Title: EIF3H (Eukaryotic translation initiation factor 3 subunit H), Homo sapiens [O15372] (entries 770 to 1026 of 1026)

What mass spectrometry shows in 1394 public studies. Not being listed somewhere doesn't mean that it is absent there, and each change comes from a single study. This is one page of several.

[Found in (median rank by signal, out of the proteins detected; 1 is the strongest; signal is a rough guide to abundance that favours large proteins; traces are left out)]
- olfactory mucosa  rank 1800 of 3300 (1 study)
- teratoma  rank 1900 of 3400 (1 study)
- temporal cortex  rank 2200 of 4800 (2 studies)
- cortical neurons  rank 1500 of 2200 (1 study)
- cerebral cortex  rank 2500 of 5500 (4 studies, 2000 to 3000)
- kidney cortex  rank 2300 of 4600 (2 studies, 1900 to 2700)
- telencephalic organoids  rank 2600 of 5900 (1 study)
- MCF7-TR cells  rank 1900 of 3100 (1 study)
- brain  rank 2400 of 4900 (4 studies, 1900 to 2800)
- carotid atherosclerotic plaque  rank 2400 of 4400 (1 study)
- premotor cortex  rank 2200 of 3700 (1 study)
- macrophages  rank 2200 of 3600 (2 studies)
- kidney tubules  rank 2600 of 5000 (1 study)
- soleus muscle  rank 2500 of 4700 (2 studies, 1300 to 3700)
- myocardium  rank 2000 of 2800 (1 study)
- white matter  rank 2200 of 3600 (3 studies, 900 to 2400)
- sensorimotor cortex  rank 2100 of 3200 (1 study)
- middle temporal gyrus  rank 2200 of 3200 (1 study)
- hippocampus  rank 2500 of 4100 (2 studies, 2500 to 2600)
- PEO1 cells  rank 3100 of 6300 (1 study)
- aortic valve  rank 2500 of 3800 (1 study)
- femoral artery  rank 2400 of 3600 (1 study)
- endometrium  rank 2600 of 4000 (1 study)
- temporal artery  rank 2900 of 4200 (1 study)
- perirhinal cortex  rank 3400 of 4900 (1 study)

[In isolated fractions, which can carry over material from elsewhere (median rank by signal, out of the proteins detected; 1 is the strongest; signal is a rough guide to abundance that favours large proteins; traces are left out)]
- SW1353 cells, ribosomes  rank 55 of 360 (1 study)
- HEK293F cells, sucrose cushion pellet  rank 170 of 2000 (1 study)
- melanoma cells, 40S ribosomal subunits  rank 110 of 460 (1 study)
- U2OS cells, microtubule-enriched residue  rank 270 of 2800 (1 study)
- apoptotic bodies, extracellular vesicles  rank 240 of 2200 (1 study)
- rhabdomyosarcoma cells, membranes  rank 360 of 4500 (1 study)
- fibroblasts, organelles (Homo sapiens with Murine respirovirus)  rank 470 of 6700 (1 study)
- Expi293F cells, extracellular vesicles  rank 320 of 2900 (1 study)
- Huh7 cells, cytoplasm  rank 460 of 5700 (1 study)
- fibroblasts, organelles  rank 490 of 6700 (1 study)
- HEK293F cells, cytosol  rank 330 of 2900 (1 study)
- HEK293T cells, microsomes  rank 520 of 6400 (1 study)
- MDS-L cells, nucleus  rank 320 of 2400 (1 study)
- endothelial cell-pericyte junctions, cell-cell junctions  rank 170 of 630 (1 study)
- HCT116 cells, culture medium  rank 350 of 2500 (1 study)
- MCF10A cells, extracellular vesicles  rank 260 of 1300 (2 studies, 63 to 460)
- P493-6 cells, membranes  rank 380 of 2700 (1 study)
- Huh7 cells, polysomes  rank 250 of 1100 (1 study)
- MDA-MB-231 cells, sheddome supernatant  rank 350 of 2100 (1 study)
- vascular smooth muscle cells, extracellular vesicles  rank 490 of 3900 (1 study)
- MDA-MB-231 cells, membranes  rank 520 of 4300 (1 study)
- K562 cells, NP-40-soluble fraction  rank 580 of 5400 (1 study)
- MCF7 cells, cytosol  rank 230 of 810 (1 study)
- Jurkat cells, nucleus  rank 360 of 1900 (1 study)
- MDA-MB-231 cells, extracellular vesicles  rank 390 of 2100 (1 study)
- lung cancer cell lines, culture medium  rank 560 of 4100 (1 study)
- endothelial cells, extracellular vesicles  rank 290 of 1100 (1 study)
- MCF-7 cells, extracellular vesicles  rank 430 of 2400 (2 studies, 280 to 570)
- pancreatic cancer cell lines, culture medium  rank 480 of 2900 (2 studies, 380 to 580)
- fibroblasts, cytosol  rank 690 of 6100 (1 study)
- fibroblasts, cytosol (Homo sapiens with Murine respirovirus)  rank 690 of 5900 (1 study)
- BEAS-2B cells, nucleus  rank 540 of 3600 (1 study)
- HEK293 cells, culture medium  rank 460 of 2500 (1 study)
- U2OS cells, nucleus  rank 510 of 3100 (1 study)
- HUVEC, culture medium  rank 520 of 3100 (1 study)
- DiFi cells, extracellular nanoparticles  rank 340 of 1300 (1 study)
- PC-3 cells, membranes  rank 640 of 4600 (1 study)
- BLaER1 cells, chromatin  rank 660 of 4800 (1 study)
- breast fibroblasts, extracellular vesicles  rank 330 of 1100 (1 study)
- HEK293 cells, cytosol  rank 600 of 3500 (1 study)
- BEAS-2B cells, cytoplasm  rank 630 of 3800 (1 study)
- colorectal cancer cell lines, culture medium  rank 650 of 4100 (1 study)
- KM12L4a cells, culture medium  rank 540 of 2700 (1 study)
- HEK293F cells, cytoplasm  rank 780 of 5700 (1 study)
- Huh7 cells, culture medium  rank 390 of 1400 (1 study)
- PANC-1 cells, culture medium  rank 560 of 2800 (1 study)
- HCT116 cells, cytoplasm  rank 570 of 3000 (2 studies, 570 to 580)
- MIA PaCa-2 cells, culture medium  rank 550 of 2600 (2 studies, 530 to 560)
- C-33 A cells, cytoplasm  rank 520 of 2300 (1 study)
- HEK293 cells, soluble fraction  rank 720 of 4300 (1 study)
- pancreatic cancer cell lines, cell surface  rank 660 of 3600 (1 study)
- HEK293T cells, extracellular vesicles  rank 720 of 4200 (1 study)
- AC16 cells, extracellular vesicles  rank 500 of 2000 (1 study)
- T128 cells, cell surface  rank 590 of 2800 (1 study)
- engineered vascular tissue, ECM-enriched extract (guanidine)  rank 1000 of 7800 (1 study)
- MHCCLM3 cells, extracellular vesicles  rank 440 of 1500 (1 study)
- KE-37 cells, centrosomes  rank 630 of 3000 (1 study)
- HEK293 cells, nucleoplasm  rank 700 of 3700 (2 studies, 420 to 970)
- K562 cells, lysosomal insoluble fraction  rank 690 of 3600 (1 study)
- MOLM-14 cells, extracellular vesicles  rank 610 of 2800 (1 study)
- MDA-MB-231 cells, cytosol  rank 760 of 4200 (1 study)
- HBEC34-KT cells, culture medium  rank 830 of 5000 (1 study)
- cancer-associated fibroblasts, culture medium  rank 760 of 4100 (1 study)
- foreskin fibroblasts, cytoplasm  rank 920 of 5900 (1 study)
- IMR-90 cells, soluble fraction  rank 1000 of 7100 (1 study)
- 16HBE14o- cells, microvesicles  rank 800 of 3800 (1 study)
- MIA PaCa-2 cells, membranes  rank 630 of 2300 (1 study)
- pancreatic ductal adenocarcinoma cells, secretome  rank 740 of 3100 (1 study)
- fibroblasts, nucleus  rank 1100 of 6600 (1 study)
- virions (Zaire ebolavirus with Homo sapiens)  rank 780 of 3300 (1 study)
- HIPEC cells, extracellular vesicles (Homo sapiens with Human betaherpesvirus 5)  rank 650 of 2300 (1 study)
- HCT116 cells, membranes  rank 850 of 3800 (1 study)
- HEK293T cells, FUS droplets  rank 670 of 2400 (1 study)
- fibroblasts, nucleus (Homo sapiens with Murine respirovirus)  rank 1100 of 6600 (1 study)
- BxPC-3 cells, culture medium  rank 700 of 2600 (1 study)
- HEK293 cells, Sarkosyl-soluble fraction  rank 810 of 3300 (1 study)
- HEK293F cells, microsomes  rank 840 of 3500 (1 study)
- Jurkat cells, extracellular vesicles  rank 910 of 4100 (2 studies, 720 to 1100)
- NGP cells, plasma membrane  rank 1100 of 5500 (1 study)
- HCT116 cells, nucleus  rank 860 of 3500 (1 study)
- engineered vascular tissue, soluble extract  rank 1400 of 8100 (1 study)
- iPSC-derived motor neurons, synaptosomes  rank 870 of 3300 (1 study)
- 16HBE14o- cells, microvesicles (Homo sapiens with Mycobacteroides abscessus)  rank 1000 of 4500 (1 study)
- MDA-MB-231 cells, nucleus  rank 1000 of 4600 (1 study)
- U2OS cells, mitochondria-enriched membranes  rank 990 of 3900 (1 study)
- HEK293 cells, polysome fractions 9-10  rank 860 of 2900 (1 study)
- ASC52telo cells, extracellular vesicles  rank 980 of 3700 (1 study)
- NCI-H358 cells in decellularized lung scaffold, extracellular matrix extract (Homo sapiens with Rattus norvegicus)  rank 880 of 3000 (1 study)
- K562 cells, lysosomes  rank 990 of 3700 (1 study)
- IMR-90 cells, insoluble fraction  rank 1400 of 7300 (1 study)
- iPSC-derived astrocytes, culture medium  rank 940 of 3100 (1 study)
- liver, microsomes  rank 1100 of 3800 (1 study)
- iPSC-derived cardiac fibroblast matrix, decellularized extracellular matrix  rank 1400 of 5700 (1 study)
- foreskin fibroblasts, nucleus  rank 1200 of 4500 (1 study)
- neuroblastoma xenograft, plasma membrane  rank 1200 of 4400 (1 study)
- LNCaP cells, extracellular vesicles  rank 1100 of 3800 (1 study)
- HEK293 cells, chromatin  rank 1300 of 4500 (1 study)
- metastatic melanoma tissue, extracellular vesicles  rank 1500 of 6000 (1 study)
- Huh7 cells, nucleus  rank 1300 of 4200 (1 study)
- LS1034 cells, culture medium  rank 1500 of 5700 (1 study)
- HEK293 cells, mitochondria  rank 1700 of 7000 (2 studies, 1200 to 2100)
- SW480 cells, culture medium  rank 1500 of 5100 (1 study)
- cerebral cortex, microvessels  rank 1700 of 6100 (1 study)

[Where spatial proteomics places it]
- nucleus (UniProt gives cytoplasm)  NCI-H1975 cells, MRC-5 cells, U2OS cells, THP-1 cells

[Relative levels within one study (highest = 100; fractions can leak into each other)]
- induced pluripotent stem cells 100, neural progenitor cells 81, cortical neurons 41
- MV4-11 cells 100, OCI-AML5 cells 99, EOL-1 cells 97, KG-1 cells 91, down to ME-1 cells 48
- SK-MEL-1 cells 100, SH-4 cells 58, A375 cells 45, G-361 cells 30, down to SK-MEL-3 cells 26
- NCI-H1975 cells 100, A431 cells 98, NCI-H2030 cells 80, LPS141 cells 76, down to K562 cells 45
- HPAC cells 100, Panc 10.05 cells 78, PANC-1 cells 77, SW1990 cells 76, down to MIA PaCa-2 cells 56
- PANC-1 cells 100, PANC-1 and stellate cell co-culture 85, pancreatic stellate cells 7
- PANC-1 cells 100, PANC-1 and stellate cell co-culture 57, pancreatic stellate cells 12
- bone marrow reticulocytes 100, reticulocytes 74
- fractions of neural stem cells: cytosol 100, whole 80, nucleus 31
- fractions of HEK293T cells: microsomes 100, whole 90, REEP5-positive ER membrane vesicles 57
- fractions of MDA-MB-231 cells: small extracellular vesicles 100, large extracellular vesicles 95, blebbisomes 56, motile vesicles 37

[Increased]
- Httex1 72Q vs Httex1 16Q [urea-soluble insoluble fraction of human HEK293 cells transfected with huntingtin exon 1 constructs]: 1.9× (n=3)
- Httex1 72Q-GFP vs GFP alone [urea-soluble insoluble fraction of human HEK293 cells transfected with huntingtin exon 1 constructs]: 2.4× (n=3)
- TSPAN3 overexpression vs CD63 overexpression [extracellular vesicles from human HEK-293T cells]: 1.8× (n=3)
- MG132 vs DMSO in cysteine-free medium [human HEK293T cells]: 1.7× (n=4)
- aneurysm tissue without thrombus vs control aorta [infrarenal abdominal aorta tissue from human adults]: 1.7× (n=5)
- 48 h after enzymatic dissociation vs undissociated monolayer [human induced pluripotent stem cell-derived retinal pigment epithelium monolayers]: 1.3× (n=3)

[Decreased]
- interferon alpha (500 U/mL, 16 h) vs untreated, in eGFP-expressing cells [human A549 cells with doxycycline-induced expression of a V5-tagged protein]: 1.5× (n=3)
- 100 uM morphine (48 h) vs untreated [primary human brain microvascular endothelial cells cultured in vitro]: 3.4× (n=3)
- neurons vs neural progenitor cells [cortical neurons differentiated from human induced pluripotent stem cells vs neural progenitor cells differentiated from human induced pluripotent stem cells]: 2× (n=6)
- cortical organoids (IDMA medium) vs undifferentiated iPSCs [10-week cortical organoids differentiated from human induced pluripotent stem cells vs human induced pluripotent stem cells (UCLiOO017-A-1 line)]: 2.4× (n=3)
- cortical organoids (BrainPhys medium) vs undifferentiated iPSCs [10-week cortical organoids differentiated from human induced pluripotent stem cells vs human induced pluripotent stem cells (UCLiOO017-A-1 line)]: 3.3× (n=3)
- STM METTL3 inhibitor vs DMSO [cultured human cells]: 1.3× (n=4)
- 30 days of differentiation vs undifferentiated stem cells [human neocortex-derived neuroepithelial stem cell cultures]: 1.9× (n=3)
- 60 days of differentiation vs undifferentiated stem cells [human neocortex-derived neuroepithelial stem cell cultures]: 2.8× (n=3)
- 90 days of differentiation vs undifferentiated stem cells [human neocortex-derived neuroepithelial stem cell cultures]: 2.4× (n=3)
- 120 days of differentiation vs undifferentiated stem cells [human neocortex-derived neuroepithelial stem cell cultures]: 1.8× (n=2)
- 3D bioreactor vs 2D plate culture, supermeres [conditioned medium of human DiFi colorectal cancer cells]: quantified only in Supermere 2D (n=3)
- Barrett's esophagus vs normal esophagus [esophageal biopsies from humans]: 3.4× (n=5)
- day 12 of hepatogenic differentiation vs day 0 undifferentiated [human induced pluripotent stem cells undergoing hepatogenic differentiation]: 1.9× (n=4)
- day 12 of HC3X differentiation vs day 0 undifferentiated [human induced pluripotent stem cells undergoing hepatogenic differentiation]: 2.4× (n=4)
- day 20 of HC3X differentiation vs day 0 undifferentiated [human induced pluripotent stem cells undergoing hepatogenic differentiation]: 2.4× (n=4)
- poliovirus (4 h) vs mock [polysomes isolated from human Huh7 cells]: quantified only in Mock (n=3)
- induced hepatocytes vs iPSCs, both control [induced hepatocytes differentiated from human iPSCs in culture vs human induced pluripotent stem cells]: 1.7× (n=5)
- Ngn2-induced neurons (18 days) vs hiPSCs [human hiPSC-derived Ngn2-induced neurons vs human hiPSCs]: 4× (n=2)
- day 4 vs day 0 of neuronal differentiation [H9 human embryonic stem cells differentiating into induced neurons by NGN2 induction]: 1.4× (n=2)
- day 6 vs day 0 of neuronal differentiation [H9 human embryonic stem cells differentiating into induced neurons by NGN2 induction]: 1.5× (n=2)
- day 8 vs day 0 of neuronal differentiation [H9 human embryonic stem cells differentiating into induced neurons by NGN2 induction]: 2.4× (n=2)
- day 10 vs day 0 of neuronal differentiation [H9 human embryonic stem cells differentiating into induced neurons by NGN2 induction]: 1.8× (n=2)
- day 12 vs day 0 of neuronal differentiation [H9 human embryonic stem cells differentiating into induced neurons by NGN2 induction]: 1.6× (n=2)
- 9 days of differentiation vs undifferentiated iPSCs [human iPSC-derived NGN2-induced glial-free excitatory neurons (igNeurons) differentiated from iPSCs]: 2.2× (n=3)
- day 40 neurons vs undifferentiated iPSCs [human iPSC-derived NGN2-induced glial-free excitatory neurons (igNeurons) differentiated from iPSCs]: 3.4× (n=3)
- day 7 of neuronal induction vs undifferentiated iPSCs [human iPSC-derived cells carrying doxycycline-inducible NGN2, cultured feeder-free]: 1.7× (n=3)
- day 14 of neuronal induction vs undifferentiated iPSCs [human iPSC-derived cells carrying doxycycline-inducible NGN2, cultured feeder-free]: 2.3× (n=3)
- pro-fibrotic conditions (no bFGF, higher seeding density) vs control (bFGF) [decellularized extracellular matrix deposited by iPSC-derived cardiac fibroblasts]: 2× (n=3)
- day 7 of neuronal differentiation vs undifferentiated iPSCs [human KOLF2.1J iPSCs differentiated into neurons in culture]: 1.8× (n=5)
- day 10 of neuronal differentiation vs undifferentiated iPSCs [human KOLF2.1J iPSCs differentiated into neurons in culture]: 1.8× (n=5)
- day 14 of neuronal differentiation vs undifferentiated iPSCs [human KOLF2.1J iPSCs differentiated into neurons in culture]: 2.1× (n=5)
- day 21 of neuronal differentiation vs undifferentiated iPSCs [human KOLF2.1J iPSCs differentiated into neurons in culture]: 2.5× (n=5)
- day 28 of neuronal differentiation vs undifferentiated iPSCs [human KOLF2.1J iPSCs differentiated into neurons in culture]: 2.7× (n=5)
- day 5 vs day 3 of doxycycline-induced NGN3 differentiation [human NGN3-inducible iPSC-derived neurons (NGN3m line) differentiated in culture]: 1.9× (n=3)
- day 7 of differentiation vs day 0 iPSCs [human Ff-I01 iPSCs differentiated into hepatocyte-like cells in 2D culture]: 1.7× (n=3)
- day 9 of differentiation vs day 0 iPSCs [human Ff-I01 iPSCs differentiated into hepatocyte-like cells in 2D culture]: 1.5× (n=3)
- day 11 of differentiation vs day 0 iPSCs [human Ff-I01 iPSCs differentiated into hepatocyte-like cells in 2D culture]: 1.6× (n=3)
- day 13 of differentiation vs day 0 iPSCs [human Ff-I01 iPSCs differentiated into hepatocyte-like cells in 2D culture]: 1.8× (n=3); this study has 2 more such comparisons
- apical-out suspension culture vs Matrigel culture, both in differentiation medium for 6 days [human jejunal enteroids derived from adult stem cells]: 1.6× (n=4)
- apalutamide-resistant vs parental [human LNCaP prostate cancer cells grown in 2D culture]: 1.9× (n=3)
- day 15 of differentiation vs day 0, wild type [human LUHMES cells differentiated towards neurons in culture]: 2× (n=3)
- CD44 siRNA knockdown vs control [human MDA-MB-231 breast cancer cells]: 1.4× (n=3)
- palbociclib (7 days) vs DMSO, in serum-containing medium [human MDA-MB-231 breast cancer cells]: 1.4× (n=2)
- acinar cell carcinoma vs normal [formalin-fixed paraffin-embedded pancreas tissue from people]: 1.7× (n=9)
- pancreatoblastoma vs normal [formalin-fixed paraffin-embedded pancreas tissue from people]: 1.5× (n=9)
- pancreatic ductal adenocarcinoma vs normal [formalin-fixed paraffin-embedded pancreas tissue from people]: 1.8× (n=9)
- 500 nM brequinar (7 days) vs DMSO [human PaTu-8902 pancreatic cancer cells]: 1.4× (n=3)
- 5 uM brequinar (7 days) vs DMSO [human PaTu-8902 pancreatic cancer cells]: 1.5× (n=3)
- day 3 vs day 0 of neuronal induction, 2D culture [human ReNcell neural stem cells differentiated into neurons]: 1.4× (n=2)
- day 8 vs day 0 of neuronal induction, 2D culture [human ReNcell neural stem cells differentiated into neurons]: 1.5× (n=2)
- day 18 vs day 0 of neuronal induction, 2D culture [human ReNcell neural stem cells differentiated into neurons]: 1.5× (n=2)
- day 8 vs day 0 of neuronal induction, 3D culture [human ReNcell neural stem cells differentiated into neurons]: 1.3× (n=2)
- day 18 vs day 0 of neuronal induction, 3D culture [human ReNcell neural stem cells differentiated into neurons]: 1.5× (n=2)
- differentiated vs undifferentiated, wild type [human SH-SY5Y neuroblastoma cells]: 1.5× (n=3)
- retinoic acid in 10% FBS for 6 days vs undifferentiated [human SH-SY5Y neuroblastoma cells]: 1.7× (n=3)
- retinoic acid then retinoic acid plus TPA in 10% FBS for 6 days vs undifferentiated [human SH-SY5Y neuroblastoma cells]: 1.5× (n=3)
- oxaliplatin vs untreated, both with OGT knockdown [human SW620 colorectal cancer cells]: 2× (n=3)

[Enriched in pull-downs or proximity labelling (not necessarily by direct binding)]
- Nsp1 pull-down vs control pull-down [affinity purifications from human cells expressing SARS-CoV-2 Nsp1]: 76× (n=3)
- Sid bait pull-down vs resin without bait, untreated cells [Sid-bait resin pull-downs from human cultured cells]: 5.4× (n=3)
- Sid bait pull-down vs resin without bait, monensin-treated cells [Sid-bait resin pull-downs from human cultured cells]: 14× (n=3)
- His-VAPA pull-down vs His-GFP alone [His-tag pull-downs from cultured human cells]: 5.3× (n=4)
- SpCas9-Flag pull-down vs negative control pull-down [anti-FLAG pull-downs from human DU145 cells]: 6.2× (n=3)
- ADAR1 p150 EAA mutant bait vs GFP control bait, no interferon [tagged-bait pull-downs from human Flp-In T-REx 293 cells]: 2.1× (n=3)
- RNA1.2 sense probe vs antisense probe [lncRNA RAP-MS pull-downs from human foreskin fibroblasts lytically infected with HCMV Toledo]: quantified only in RNA1.2 sense (n=2)
- RNA4.9 sense probe vs antisense probe [lncRNA RAP-MS pull-downs from human foreskin fibroblasts lytically infected with HCMV Toledo]: quantified only in RNA4.9 sense (n=2)
- anti-Protrudin immunoprecipitation vs no-antibody control [immunoprecipitates from DSP-crosslinked human HCT116 cells]: 2.3× (n=3)
- wild-type FUBI-eS30-StHA pull-down vs HASt-GFP pull-down [StrepTactin pull-downs from human HEK293 Flp-In T-REx cells]: quantified only in FUBI-eS30 WT (n=3)
- alkyne probe ABP816 pull-down vs DMSO [streptavidin pull-downs of probe-labelled HEK293 cell lysate]: 5.4× (n=3)
- alkyne probe ABP865 pull-down vs DMSO [streptavidin pull-downs of probe-labelled HEK293 cell lysate]: 25× (n=3)
- anti-CCT3 IP vs mock IgG IP, cytoplasmic fraction [pull-downs from the cytoplasmic fraction of DSP-crosslinked human HEK293-F cells]: quantified only in cytoplasm CCT3 (n=4)
- TurboID-RNF10 (24 h) pull-down vs TurboID-eGFP (6 h induction) pull-down [streptavidin pull-downs of biotinylated proteins from human HEK293 Flp-In cells expressing TurboID-RNF10 vs streptavidin pull-downs of biotinylated proteins from human HEK293 Flp-In cells expressing TurboID-eGFP]: 2.1× (n=3)
- HDAC1-BirA* pull-down vs BirA*-NLS [streptavidin pull-downs from human HEK293T cells transiently expressing BirA* fusion proteins]: quantified only in HDAC1 bait (n=3)
- StrepII-GIGYF2 pull-down vs mock transfection beads [StrepII pull-downs from human HEK293T cells]: 5.1× (n=3)
- StrepII-GIGYF2 pull-down with RNase A vs mock transfection beads [StrepII pull-downs from human HEK293T cells]: 9.6× (n=3)
- StrepII-GIGYF2 pull-down from spliceostatin A-treated cells vs mock transfection beads [StrepII pull-downs from human HEK293T cells]: 5.8× (n=3)
- GFP-TRIB2 pull-down vs GFP alone [anti-GFP pull-downs from human HEK293T cells transiently expressing GFP-fusion proteins]: 2.9× (n=3)
- BioID2-LRRK2 pull-down vs BioID2 tag alone [BioID2 streptavidin pull-downs from human HEK293T cells]: 3.9× (n=9)
- FLAG-TRAF7 WD40 pull-down vs empty FLAG vector, with Tri1 1-128-Strep co-expressed [anti-FLAG pull-downs from human HEK293T cells co-expressing Tri1 residues 1-128-Strep]: 3.7× (n=3)
- HA-PRRC2B long pull-down vs HA-mCherry control [anti-HA pull-downs from human HEK293T cells transiently expressing HA-tagged proteins]: 120× (n=4)
- HA-PRRC2B short pull-down vs HA-mCherry control [anti-HA pull-downs from human HEK293T cells transiently expressing HA-tagged proteins]: 74× (n=4)
- VPS72 antibody IP vs GFP antibody IP [native mononucleosome chromatin immunoprecipitates from human HEK293T cells]: 6.2× (n=2)
- GFP-WDFY2 pull-down vs GFP alone [GFP-Trap pull-downs from human hTERT-RPE1 cells stably expressing GFP-WDFY2 vs GFP-Trap pull-downs from human hTERT-RPE1 cells stably expressing GFP]: quantified only in GFP-WDFY2 (n=3)
- Kv1.3-TurboID fusion pull-down vs non-TurboID control pull-down [streptavidin pull-downs of biotinylated proteins from human Jurkat T cells]: quantified only in Kv1.3-TurboID (n=3)
- UltraID-MALT1 wild type vs UltraID-P2A-MALT1 control [streptavidin pull-downs of biotin-labelled proteins from MALT1-knockout Jurkat cells reconstituted with UltraID constructs]: quantified only in UltraID-MALT1 wt (n=3)
- BirA*-KRasG12V pull-down vs BirA* alone, cells on plastic dishes [streptavidin pull-downs from a human pancreatic cell line (KP4, Suit-2 or h6c7) expressing BirA* constructs]: 2.2× (n=3)
- TwinStrep-CCT1 pull-down vs mock translation [StrepTactin pull-downs from in vitro translation reactions in rabbit reticulocyte lysate]: quantified only in CCT1 bait (n=3)
- BRCA1 lacking exon 11 pull-down vs empty vector pull-down [anti-TY-1 pull-downs from human RPE1 hTERT TP53-/- BRCA1-/- cells with dox-inducible BRCA1 constructs]: quantified only in BRCA1 delta11 (n=3)
- 5' cap0 dsRNA vs 5' hydroxyl dsRNA [nucleic acid affinity pull-downs from lysates of human THP-1 cells]: quantified only in dsRNA-CAP0 (n=4)
- G3BP1-APEX vs NES-APEX pull-down, both with QUMA-1 and arsenate stress [streptavidin pull-downs of APEX-biotinylated proteins from tetracycline-induced human U2OS cells under sodium arsenate stress]: 2.3× (n=4)

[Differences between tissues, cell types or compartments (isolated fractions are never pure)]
- nucleus vs cytosol, resting cells [Homo sapiens CD4+ T cells]: 4.4× lower (n=3)
- membrane/organelle fraction vs cytosol, resting cells [Homo sapiens CD4+ T cells]: 3.1× lower (n=3)
- supermeres vs extracellular vesicle pellet, 3D culture [conditioned medium of human DiFi colorectal cancer cells]: quantified only in EV pellet 3D (n=3)
- fibroblasts vs iPSCs [Homo sapiens]: 1.4× lower (n=3)
- nuclear fraction vs cytoplasmic fraction [Homo sapiens HEK293F cells]: 2.8× lower (n=4)
- HT-29 cells vs iPSCs [Homo sapiens]: 1.4× higher (n=3)
- low-density vs normal-density neutrophils, both from G-CSF-treated donors [Homo sapiens]: 2.3× higher (n=6)
- MCF-7 vs HEK293 cells [Homo sapiens]: 1.5× lower (n=3)
- MoVes vs small EVs [extracellular vesicles from human MDA-MB-231 breast cancer cells]: 2.6× lower (n=3)
- nucleus vs whole cell input [human neural stem cells]: 2.4× lower (n=4)
- nucleus vs cytosol [human neural stem cells]: 3.3× lower (n=4)
- PC3 vs 22RV1 cells, both vehicle controls in full medium [Homo sapiens]: 1.6× higher (n=2)
- SCC-25 cells vs HSC-6 cells [Homo sapiens]: 1.6× higher (n=3)

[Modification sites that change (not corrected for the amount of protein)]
- K274 acetylation (O15372): HDAC3 knockout with catalytically inactive HDAC3 vs wild type [human HAP1 cells]: 1.5× lower (n=3)
- S14 phosphorylation (A0A087WZK9): DYRK1A(WT)-SFB overexpression vs parental [human RPE-1 retinal pigment epithelial cells]: 1.4× higher (n=4)
- S14 phosphorylation (A0A087WZK9): kinase-dead DYRK1A(K188R)-SFB vs wild-type DYRK1A-SFB overexpression [human RPE-1 retinal pigment epithelial cells]: 1.7× lower (n=4)
- S180 phosphorylation (A0A087WZK9): 8 days vs 0 min of differentiation [human pluripotent stem cells differentiating into cerebral organoids]: 1.3× lower (n=4)
- S183 phosphorylation (O15372): cisplatin for 24 h vs untreated, V5 control cells [human OVCAR5 ovarian cancer cells]: 2× lower (n=4)
- S183 phosphorylation (O15372): cisplatin for 24 h vs untreated, V5-CT45 cells [human OVCAR5 ovarian cancer cells]: 2.6× lower (n=4)
- S183 phosphorylation (O15372): DYRK1B-SFB overexpression (doxycycline, 36 h) vs DYRK1B control line [human RPE1 epithelial cells]: 1.4× lower (n=2)
- S183 phosphorylation (O15372): MRTX1257 (72 h) vs DMSO [human SW837 colorectal cancer cells]: 1.9× lower (n=4)
- S290 phosphorylation (O15372): 10% serum (10 min) vs untreated [human DLD-1 cells]: 2.2× higher (n=4)